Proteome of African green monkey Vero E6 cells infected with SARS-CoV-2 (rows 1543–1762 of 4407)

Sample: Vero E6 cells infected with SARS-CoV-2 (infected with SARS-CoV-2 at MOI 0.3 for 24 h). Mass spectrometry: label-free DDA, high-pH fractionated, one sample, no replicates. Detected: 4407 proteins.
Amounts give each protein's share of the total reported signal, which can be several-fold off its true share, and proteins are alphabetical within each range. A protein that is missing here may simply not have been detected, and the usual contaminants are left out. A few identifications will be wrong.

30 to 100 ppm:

| symbol | accession | protein | organism |
| --- | --- | --- | --- |
| 6 | P0DTC6 | ORF6 protein | Severe acute respiratory syndrome coronavirus 2 |
| A0A0D9QYM4 | A0A0D9QYM4 | Heterogeneous nuclear ribonucleoproteins A2/B1 | Chlorocebus sabaeus |
| A0A0D9QYX7 | A0A0D9QYX7 | Glutathione S-transferase omega | Chlorocebus sabaeus |
| A0A0D9R0K9 | A0A0D9R0K9 | LRRcap domain-containing protein | Chlorocebus sabaeus |
| A0A0D9R3J0 | A0A0D9R3J0 | SWI/SNF related, matrix associated, actin dependent regulator of chromatin, subfamily a, member 4 | Chlorocebus sabaeus |
| A0A0D9R6G9 | A0A0D9R6G9 | Cystatin domain-containing protein | Chlorocebus sabaeus |
| A0A0D9RA19 | A0A0D9RA19 | Aldo_ket_red domain-containing protein | Chlorocebus sabaeus |
| A0A0D9RAG5 | A0A0D9RAG5 | Aldo_ket_red domain-containing protein | Chlorocebus sabaeus |
| A0A0D9RJH6 | A0A0D9RJH6 | Thiolase N-terminal domain-containing protein | Chlorocebus sabaeus |
| A0A0D9RKR3 | A0A0D9RKR3 | Large ribosomal subunit protein uL29m | Chlorocebus sabaeus |
| A0A0D9RQK3 | A0A0D9RQK3 | small monomeric GTPase | Chlorocebus sabaeus |
| A0A0D9S9R6 | A0A0D9S9R6 | COX6C domain-containing protein | Chlorocebus sabaeus |
| A0A0D9SB20 | A0A0D9SB20 | Translocon-associated protein subunit gamma | Chlorocebus sabaeus |
| A0A0D9SBS4 | A0A0D9SBS4 | Small ribosomal subunit protein mS40 | Chlorocebus sabaeus |
| A0A0D9SE10 | A0A0D9SE10 | WD40 repeat-containing protein SMU1 | Chlorocebus sabaeus |
| AATF | A0A0D9R1B7 | Apoptosis antagonizing transcription factor | Chlorocebus sabaeus |
| ABCF2 | A0A0D9R2U3 | ATP-binding cassette sub-family F member 2 | Chlorocebus sabaeus |
| ABI1 | A0A0D9RHT9 | Abl interactor 1 | Chlorocebus sabaeus |
| ACAD10 | A0A0D9S3P1 | Acyl-CoA dehydrogenase family member 10 | Chlorocebus sabaeus |
| ACAD9 | A0A0D9R8F2 | Acyl-CoA dehydrogenase family member 9 | Chlorocebus sabaeus |
| ACOT8 | A0A0D9RPZ1 | Acyl-CoA thioesterase 8 | Chlorocebus sabaeus |
| AP1G1 | A0A0D9QW83 | AP-1 complex subunit gamma | Chlorocebus sabaeus |
| AP2A1 | A0A0D9S407 | Alpha_adaptinC2 domain-containing protein | Chlorocebus sabaeus |
| AQR | A0A0D9R489 | RNA helicase aquarius | Chlorocebus sabaeus |
| ARF5 | A0A0D9RCV7 | ADP ribosylation factor 5 | Chlorocebus sabaeus |
| ATM | A0A0D9S2I2 | Serine-protein kinase ATM | Chlorocebus sabaeus |
| BANF1 | A0A0D9R6W3 | Barrier to autointegration factor 1 | Chlorocebus sabaeus |
| BCL2 | A0A0D9S017 | BCL2 apoptosis regulator | Chlorocebus sabaeus |
| BIRC6 | A0A0D9RGP2 | Baculoviral IAP repeat containing 6 | Chlorocebus sabaeus |
| CBX5 | A0A0D9QZG1 | Chromobox 5 | Chlorocebus sabaeus |
| CCDC124 | A0A0D9QZI2 | Coiled-coil domain containing 124 | Chlorocebus sabaeus |
| CFDP1 | A0A0D9QUM0 | Craniofacial development protein 1 | Chlorocebus sabaeus |
| CGNL1 | A0A0D9RHM1 | Cingulin like 1 | Chlorocebus sabaeus |
| CHCHD6 | A0A0D9R708 | MICOS complex subunit | Chlorocebus sabaeus |
| CHORDC1 | A0A0D9S0Y5 | Cysteine and histidine rich domain containing 1 | Chlorocebus sabaeus |
| CISD1 | A0A0D9R4L5 | CDGSH iron sulfur domain 1 | Chlorocebus sabaeus |
| COPS4 | A0A0D9QWN3 | COP9 signalosome subunit 4 | Chlorocebus sabaeus |
| CPSF3 | A0A0D9R461 | Cleavage and polyadenylation specific factor 3 | Chlorocebus sabaeus |
| CPSF6 | A0A0D9QW47 | Cleavage and polyadenylation specific factor 6 | Chlorocebus sabaeus |
| CRKL | A0A0D9RL79 | CRK like proto-oncogene, adaptor protein | Chlorocebus sabaeus |
| CRTAP | A0A0D9RAN3 | Cartilage associated protein | Chlorocebus sabaeus |
| CSDE1 | A0A0D9S679 | Cold shock domain containing E1 | Chlorocebus sabaeus |
| CSNK2B | A0A0D9R896 | Casein kinase II subunit beta | Chlorocebus sabaeus |
| CTBP2 | A0A0D9QWV1 | C-terminal-binding protein 2 | Chlorocebus sabaeus |
| CTPS1 | A0A0D9S7M1 | CTP synthase | Chlorocebus sabaeus |
| CTSB | A0A0D9RWL1 | Cathepsin B | Chlorocebus sabaeus |
| CTSZ | A0A0D9RST9 | Cathepsin Z | Chlorocebus sabaeus |
| CUX1 | A0A0D9RZP2 | Homeobox protein cut-like | Chlorocebus sabaeus |
| DHRS1 | A0A0D9RTQ2 | Dehydrogenase/reductase 1 | Chlorocebus sabaeus |
| DIABLO | A0A0D9S4V2 | Diablo IAP-binding mitochondrial protein | Chlorocebus sabaeus |
| DOCK7 | A0A0D9S737 | Dedicator of cytokinesis 7 | Chlorocebus sabaeus |
| DPM1 | A0A0D9RRS5 | Dolichol-phosphate mannosyltransferase subunit 1 | Chlorocebus sabaeus |
| DRG2 | A0A0D9R7J5 | Developmentally regulated GTP binding protein 2 | Chlorocebus sabaeus |
| DST | A0A0D9RLP2 | Dystonin | Chlorocebus sabaeus |
| EARS2 | A0A0D9R3A1 | Glutamyl-tRNA synthetase 2, mitochondrial | Chlorocebus sabaeus |
| EBP | A0A0D9RLC7 | EXPERA domain-containing protein | Chlorocebus sabaeus |
| EIF1B | A0A0D9RWH5 | Eukaryotic translation initiation factor 1B | Chlorocebus sabaeus |
| EIF3M | A0A0D9QYY5 | Eukaryotic translation initiation factor 3 subunit M | Chlorocebus sabaeus |
| FAHD2A | A0A0D9RXT2 | Fumarylacetoacetate hydrolase domain containing 2A | Chlorocebus sabaeus |
| FARSA | A0A0D9R2I0 | Phenylalanyl-tRNA synthetase subunit alpha | Chlorocebus sabaeus |
| FKBP9 | A0A0D9RQS4 | Peptidylprolyl isomerase | Chlorocebus sabaeus |
| GALK2 | A0A0D9RE38 | Galactokinase 2 | Chlorocebus sabaeus |
| GAPVD1 | A0A0D9RMG1 | GTPase activating protein and VPS9 domains 1 | Chlorocebus sabaeus |
| GBF1 | A0A0D9QZH2 | Golgi brefeldin A resistant guanine nucleotide exchange factor 1 | Chlorocebus sabaeus |
| GCHFR | A0A0D9R5D6 | GTP cyclohydrolase I feedback regulator | Chlorocebus sabaeus |
| GCLM | A0A0D9S6Q5 | Glutamate-cysteine ligase modifier subunit | Chlorocebus sabaeus |
| GIGYF2 | A0A0D9R2A7 | GRB10 interacting GYF protein 2 | Chlorocebus sabaeus |
| GLB1 | A0A0D9RAW8 | Beta-galactosidase | Chlorocebus sabaeus |
| GMPR2 | A0A0D9RTU7 | GMP reductase | Chlorocebus sabaeus |
| GNL1 | A0A0D9R772 | G protein nucleolar 1 (putative) | Chlorocebus sabaeus |
| GPS1 | A0A0D9S4T5 | G protein pathway suppressor 1 | Chlorocebus sabaeus |
| GRHPR | A0A0D9REF5 | Glyoxylate and hydroxypyruvate reductase | Chlorocebus sabaeus |
| GRPEL1 | A0A0D9RU27 | GrpE protein homolog | Chlorocebus sabaeus |
| HAGH | A0A0D9RFU8 | Hydroxyacylglutathione hydrolase | Chlorocebus sabaeus |
| HAT1 | A0A0D9RQL6 | Histone acetyltransferase type B catalytic subunit | Chlorocebus sabaeus |
| HDAC2 | A0A0D9RT33 | Histone deacetylase 2 | Chlorocebus sabaeus |
| HDHD5 | A0A0D9RPT3 | Haloacid dehalogenase like hydrolase domain containing 5 | Chlorocebus sabaeus |
| HEXA | A0A0D9RMW7 | Beta-hexosaminidase | Chlorocebus sabaeus |
| HINT2 | A0A0D9RE08 | Histidine triad nucleotide binding protein 2 | Chlorocebus sabaeus |
| HIP1 | A0A0D9RZY4 | Huntingtin interacting protein 1 | Chlorocebus sabaeus |
| HMGA1 | A0A0D9RBN4 | High mobility group AT-hook 1 | Chlorocebus sabaeus |
| HOGA1 | A0A0D9R0L9 | 4-hydroxy-2-oxoglutarate aldolase 1 | Chlorocebus sabaeus |
| HS1BP3 | A0A0D9R6X1 | HCLS1 binding protein 3 | Chlorocebus sabaeus |
| HTRA2 | A0A0D9RT82 | HtrA serine peptidase 2 | Chlorocebus sabaeus |
| IAH1 | A0A0D9R467 | Isoamyl acetate hydrolyzing esterase 1 (putative) | Chlorocebus sabaeus |
| IFIT1 | A0A0D9R372 | Interferon induced protein with tetratricopeptide repeats 1 | Chlorocebus sabaeus |
| ISG20 | A0A0D9RX91 | Interferon-stimulated protein | Chlorocebus sabaeus |
| ISOC2 | A0A0D9S605 | Isochorismatase domain containing 2 | Chlorocebus sabaeus |
| IVD | A0A0D9R5A2 | Isovaleryl-CoA dehydrogenase | Chlorocebus sabaeus |
| KDM1A | A0A0D9S899 | Lysine-specific histone demethylase | Chlorocebus sabaeus |
| KIF21A | A0A0D9R4N9 | Kinesin family member 21A | Chlorocebus sabaeus |
| KPNA2 | A0A0D9QW15 | Importin subunit alpha | Chlorocebus sabaeus |
| LACTB | A0A0D9RIR5 | Lactamase beta | Chlorocebus sabaeus |
| LAMA5 | A0A0D9RTE3 | Laminin subunit alpha 5 | Chlorocebus sabaeus |
| LARP7 | A0A0D9QUY7 | La ribonucleoprotein domain family member 7 | Chlorocebus sabaeus |
| LBR | A0A0D9RUK7 | Lamin B receptor | Chlorocebus sabaeus |
| LIG1 | A0A0D9S2P9 | DNA ligase | Chlorocebus sabaeus |
| LIG3 | A0A0D9R1X9 | DNA ligase | Chlorocebus sabaeus |
| LLGL2 | A0A0D9QXQ7 | LLGL scribble cell polarity complex component 2 | Chlorocebus sabaeus |
| LPCAT4 | A0A0D9R471 | Lysophosphatidylcholine acyltransferase 4 | Chlorocebus sabaeus |
| LRBA | A0A0D9S1F5 | LPS responsive beige-like anchor protein | Chlorocebus sabaeus |
| LSM4 | A0A0D9QZ89 | U6 snRNA-associated Sm-like protein LSm4 | Chlorocebus sabaeus |
| LUC7L3 | A0A0D9QZK7 | LUC7 like 3 pre-mRNA splicing factor | Chlorocebus sabaeus |
| M6PR | A0A0D9RAW9 | Mannose-6-phosphate receptor, cation dependent | Chlorocebus sabaeus |
| MAGED2 | A0A0D9RIF2 | MAGE family member D2 | Chlorocebus sabaeus |
| MALT1 | A0A0D9RZY9 | MALT1 paracaspase | Chlorocebus sabaeus |
| MAN2B1 | A0A0D9R2R9 | Alpha-mannosidase | Chlorocebus sabaeus |
| MAPK3 | A0A0D9R1K1 | Mitogen-activated protein kinase | Chlorocebus sabaeus |
| MCAT | A0A0D9QZY6 | Malonyl-CoA-acyl carrier protein transacylase | Chlorocebus sabaeus |
| MDP1 | A0A0D9RTV2 | Magnesium dependent phosphatase 1 | Chlorocebus sabaeus |
| MECR | A0A0D9S800 | Mitochondrial trans-2-enoyl-CoA reductase | Chlorocebus sabaeus |
| METAP2 | A0A0D9S0Q0 | Methionine aminopeptidase 2 | Chlorocebus sabaeus |
| MRPL17 | A0A0D9QWH0 | Mitochondrial ribosomal protein L17 | Chlorocebus sabaeus |
| MRPL43 | A0A0D9QZS8 | Mitochondrial ribosomal protein L43 | Chlorocebus sabaeus |
| MRPL58 | A0A0D9QX98 | Mitochondrial ribosomal protein L58 | Chlorocebus sabaeus |
| MRPS11 | A0A0D9RX97 | Mitochondrial ribosomal protein S11 | Chlorocebus sabaeus |
| MRPS26 | A0A0D9RLJ6 | Mitochondrial ribosomal protein S26 | Chlorocebus sabaeus |
| MRPS31 | A0A0D9RZ23 | Mitochondrial ribosomal protein S31 | Chlorocebus sabaeus |
| MRPS9 | A0A0D9RWY1 | Mitochondrial ribosomal protein S9 | Chlorocebus sabaeus |
| MTREX | A0A0D9RV11 | Mtr4 exosome RNA helicase | Chlorocebus sabaeus |
| MVD | A0A0D9S2A0 | Diphosphomevalonate decarboxylase | Chlorocebus sabaeus |
| MYO18A | A0A0D9R3X3 | Myosin XVIIIA | Chlorocebus sabaeus |
| MYO5B | A0A0D9RZP1 | Unconventional myosin-Vb | Chlorocebus sabaeus |
| NAA50 | A0A0D9R388 | N(alpha)-acetyltransferase 50, NatE catalytic subunit | Chlorocebus sabaeus |
| NCAPH | A0A0D9RXQ7 | Condensin complex subunit 2 | Chlorocebus sabaeus |
| NCBP1 | A0A0D9REV2 | Nuclear cap binding protein subunit 1 | Chlorocebus sabaeus |
| NCKAP1 | A0A0D9RJN5 | NCK associated protein 1 | Chlorocebus sabaeus |
| NDUFA12 | A0A0D9QUI6 | NADH dehydrogenase [ubiquinone] 1 alpha subcomplex subunit 12 | Chlorocebus sabaeus |
| NDUFA8 | A0A0D9RLK9 | NADH dehydrogenase [ubiquinone] 1 alpha subcomplex subunit 8 | Chlorocebus sabaeus |
| NIPSNAP2 | A0A0D9RUA8 | Nipsnap homolog 2 | Chlorocebus sabaeus |
| NOC2L | A0A0D9S903 | NOC2 like nucleolar associated transcriptional repressor | Chlorocebus sabaeus |
| NOL6 | A0A0D9RC93 | Nucleolar protein 6 | Chlorocebus sabaeus |
| NOP16 | A0A0D9RAI5 | Nucleolar protein 16 | Chlorocebus sabaeus |
| NPC2 | A0A0D9RJC1 | NPC intracellular cholesterol transporter 2 | Chlorocebus sabaeus |
| NTPCR | A0A0D9RCU8 | Nucleoside-triphosphatase, cancer-related | Chlorocebus sabaeus |
| NUDCD2 | A0A0D9RD46 | NudC domain containing 2 | Chlorocebus sabaeus |
| NUP205 | A0A0D9R9N9 | Nucleoporin 205 | Chlorocebus sabaeus |
| NXF1 | A0A0D9R335 | Nuclear RNA export factor 1 | Chlorocebus sabaeus |
| OTOF | A0A0D9R8V1 | Otoferlin | Chlorocebus sabaeus |
| PACS1 | A0A0D9R706 | Phosphofurin acidic cluster sorting protein 1 | Chlorocebus sabaeus |
| PAFAH1B2 | A0A0D9S3B0 | Platelet activating factor acetylhydrolase 1b catalytic subunit 2 | Chlorocebus sabaeus |
| PAPSS1 | A0A0D9QVF0 | 3-phosphoadenosine 5-phosphosulfate synthase 1 | Chlorocebus sabaeus |
| PARD6B | A0A0D9RRP5 | Par-6 family cell polarity regulator beta | Chlorocebus sabaeus |
| PCCA | A0A0D9RY36 | Propionyl-CoA carboxylase subunit alpha | Chlorocebus sabaeus |
| PCCB | A0A0D9REQ7 | Propionyl-CoA carboxylase subunit beta | Chlorocebus sabaeus |
| PDCD10 | A0A0D9RJ96 | Programmed cell death 10 | Chlorocebus sabaeus |
| PDE12 | A0A0D9RIM4 | Phosphodiesterase 12 | Chlorocebus sabaeus |
| PDS5B | A0A0D9RZ88 | PDS5 cohesin associated factor B | Chlorocebus sabaeus |
| PEX3 | A0A0D9RWY5 | Peroxisomal biogenesis factor 3 | Chlorocebus sabaeus |
| PIN1 | A0A0D9R5L6 | Peptidyl-prolyl cis-trans isomerase | Chlorocebus sabaeus |
| PIP4K2C | A0A0D9QXI2 | Phosphatidylinositol-5-phosphate 4-kinase type 2 gamma | Chlorocebus sabaeus |
| PLCB3 | A0A0D9R3U6 | 1-phosphatidylinositol 4,5-bisphosphate phosphodiesterase | Chlorocebus sabaeus |
| PLPBP | A0A0D9RSU4 | Pyridoxal phosphate homeostasis protein | Chlorocebus sabaeus |
| PLS3 | A0A0D9S094 | Plastin 3 | Chlorocebus sabaeus |
| PMPCA | A0A0D9RTF2 | Peptidase, mitochondrial processing alpha subunit | Chlorocebus sabaeus |
| POFUT1 | A0A0D9RJM7 | Protein O-fucosyltransferase 1 | Chlorocebus sabaeus |
| POLR2C | A0A0D9QXX6 | RNA polymerase II subunit C | Chlorocebus sabaeus |
| PPIL3 | A0A0D9REN3 | Peptidyl-prolyl cis-trans isomerase | Chlorocebus sabaeus |
| PPM1B | A0A0D9RLI2 | PPM-type phosphatase domain-containing protein | Chlorocebus sabaeus |
| PPP1R21 | A0A0D9RMD5 | Protein phosphatase 1 regulatory subunit 21 | Chlorocebus sabaeus |
| PPP2R5D | A0A0D9RGJ8 | Serine/threonine-protein phosphatase 2A 56 kDa regulatory subunit | Chlorocebus sabaeus |
| PRAF2 | A0A0D9RKL4 | PRA1 family protein | Chlorocebus sabaeus |
| PRKACB | A0A0D9S6W8 | Protein kinase cAMP-activated catalytic subunit beta | Chlorocebus sabaeus |
| PSAT1 | A0A0D9R5T1 | Phosphoserine aminotransferase | Chlorocebus sabaeus |
| PTGES2 | A0A0D9RNF1 | Prostaglandin E synthase 2 | Chlorocebus sabaeus |
| PTK7 | A0A0D9RGS3 | Protein tyrosine kinase 7 (inactive) | Chlorocebus sabaeus |
| PTPN13 | A0A0D9QWE5 | Protein tyrosine phosphatase non-receptor type 13 | Chlorocebus sabaeus |
| PYCR3 | A0A0D9R9E0 | Pyrroline-5-carboxylate reductase | Chlorocebus sabaeus |
| RBKS | A0A0D9RD06 | Ribokinase | Chlorocebus sabaeus |
| REEP5 | A0A0D9RQZ8 | Receptor expression-enhancing protein | Chlorocebus sabaeus |
| RELCH | A0A0D9S011 | RAB11 binding and LisH domain, coiled-coil and HEAT repeat containing | Chlorocebus sabaeus |
| RFC3 | A0A0D9RZ78 | Replication factor C subunit 3 | Chlorocebus sabaeus |
| RFC4 | A0A0D9RA33 | Replication factor C subunit 4 | Chlorocebus sabaeus |
| RPS6KA1 | A0A0D9S842 | Ribosomal protein S6 kinase | Chlorocebus sabaeus |
| RRAS | A0A0D9S3X0 | RAS related | Chlorocebus sabaeus |
| RRP12 | A0A0D9R0P2 | Ribosomal RNA processing 12 homolog | Chlorocebus sabaeus |
| RSU1 | A0A0D9RK05 | Ras suppressor protein 1 | Chlorocebus sabaeus |
| RTCA | A0A0D9S6M8 | RNA 3-terminal phosphate cyclase | Chlorocebus sabaeus |
| RTN4IP1 | A0A0D9RQR4 | Reticulon 4 interacting protein 1 | Chlorocebus sabaeus |
| SEC63 | A0A0D9RR21 | SEC63 homolog, protein translocation regulator | Chlorocebus sabaeus |
| SF3B6 | A0A0D9R7Q9 | Splicing factor 3b subunit 6 | Chlorocebus sabaeus |
| SGSH | A0A0D9S4B7 | N-sulfoglucosamine sulfohydrolase | Chlorocebus sabaeus |
| SH3BGRL | A0A0D9RDZ9 | SH3 domain-binding glutamic acid-rich-like protein | Chlorocebus sabaeus |
| SH3GL1 | A0A0D9RDV4 | SH3 domain containing GRB2 like 1, endophilin A2 | Chlorocebus sabaeus |
| SH3PXD2B | A0A0D9RB71 | SH3 and PX domains 2B | Chlorocebus sabaeus |
| SLC12A7 | A0A0D9RXU1 | Solute carrier family 12 member 7 | Chlorocebus sabaeus |
| SLC25A22 | A0A0D9RE54 | Solute carrier family 25 member 22 | Chlorocebus sabaeus |
| SNRPB2 | A0A0D9RGY4 | Small nuclear ribonucleoprotein polypeptide B2 | Chlorocebus sabaeus |
| SNTB1 | A0A0D9RE78 | Syntrophin beta 1 | Chlorocebus sabaeus |
| SNX27 | A0A0D9S5T1 | Sorting nexin 27 | Chlorocebus sabaeus |
| SNX29 | A0A0D9R764 | Sorting nexin 29 | Chlorocebus sabaeus |
| SPCS2 | A0A0D9QVD7 | Signal peptidase complex subunit 2 | Chlorocebus sabaeus |
| SPTLC2 | A0A0D9RH51 | Serine palmitoyltransferase long chain base subunit 2 | Chlorocebus sabaeus |
| SRBD1 | A0A0D9RLM4 | S1 RNA binding domain 1 | Chlorocebus sabaeus |
| SRM | A0A0D9S8N0 | Spermidine synthase | Chlorocebus sabaeus |
| SRR | A0A0D9RMV9 | Serine racemase | Chlorocebus sabaeus |
| SRSF4 | A0A0D9S801 | Serine and arginine rich splicing factor 4 | Chlorocebus sabaeus |
| SRSF5 | A0A0D9RKT0 | Serine and arginine rich splicing factor 5 | Chlorocebus sabaeus |
| SUPV3L1 | A0A0D9R632 | Suv3 like RNA helicase | Chlorocebus sabaeus |
| SURF4 | A0A0D9RRU6 | Surfeit 4 | Chlorocebus sabaeus |
| TBL3 | A0A0D9RFL8 | Transducin beta like 3 | Chlorocebus sabaeus |
| TBRG4 | A0A0D9RT64 | Transforming growth factor beta regulator 4 | Chlorocebus sabaeus |
| Tfrc | H9BFK2 | Transferrin receptor 1 | Chlorocebus sabaeus |
| TMX1 | A0A0D9RRF2 | Thioredoxin related transmembrane protein 1 | Chlorocebus sabaeus |
| TOM1 | A0A0D9R779 | Target of myb1 membrane trafficking protein | Chlorocebus sabaeus |
| TPD52 | A0A0D9RLP0 | Tumor protein D52 | Chlorocebus sabaeus |
| TRA2A | A0A0D9RNK1 | Transformer 2 alpha homolog | Chlorocebus sabaeus |
| UBA3 | A0A0D9RGV5 | Ubiquitin like modifier activating enzyme 3 | Chlorocebus sabaeus |
| UBAP2 | A0A0D9RCA8 | Ubiquitin associated protein 2 | Chlorocebus sabaeus |
| UBE2I | A0A0D9RH83 | Ubiquitin conjugating enzyme E2 I | Chlorocebus sabaeus |
| UBFD1 | A0A0D9R3C6 | Ubiquitin family domain containing 1 | Chlorocebus sabaeus |
| UFM1 | A0A0D9RZ38 | Ubiquitin fold modifier 1 | Chlorocebus sabaeus |
| UROD | A0A0D9S7G5 | Uroporphyrinogen decarboxylase | Chlorocebus sabaeus |
| UTP14A | A0A0D9R6P1 | UTP14A small subunit processome component | Chlorocebus sabaeus |
| WASHC5 | A0A0D9RCP9 | WASH complex subunit 5 | Chlorocebus sabaeus |
| WDR36 | A0A0D9RR45 | WD repeat domain 36 | Chlorocebus sabaeus |
| XPNPEP3 | A0A0D9R0M0 | X-prolyl aminopeptidase 3 | Chlorocebus sabaeus |
| ZC3HAV1L | A0A0D9R8G3 | Zinc finger CCCH-type containing, antiviral 1 like | Chlorocebus sabaeus |
| ZFR | A0A0D9RX76 | Zinc finger RNA binding protein | Chlorocebus sabaeus |
| ZNF207 | A0A0D9R230 | Zinc finger protein 207 | Chlorocebus sabaeus |